Title: 3,4-Dimethylbenzoic acid

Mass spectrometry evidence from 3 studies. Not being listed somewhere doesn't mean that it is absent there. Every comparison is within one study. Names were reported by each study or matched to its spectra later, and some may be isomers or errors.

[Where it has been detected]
- uterine fluid (Bos taurus)  1 study
- blood plasma (Homo sapiens)  1 study
- stromatolite mat (microbial community)  1 study